== Oryza sativa Soluble starch synthase 2-2, chloroplastic/amyloplastic (SSII-2) [Q6Z2T8] ==

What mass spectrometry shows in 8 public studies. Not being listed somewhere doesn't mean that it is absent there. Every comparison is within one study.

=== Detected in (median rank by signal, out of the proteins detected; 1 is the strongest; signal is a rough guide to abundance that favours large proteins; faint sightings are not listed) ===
leaf [#970 of 6800 (6 studies, 440 to 4500)]
leaf (Oryza sativa with Magnaporthe oryzae) [#1000 of 2300 (1 study)]
shoot (Oryza sativa with Rhizoctonia solani) [#1600 of 4300 (1 study)]
shoot [#1800 of 4300 (1 study)]
seedling [#2800 of 4200 (1 study)]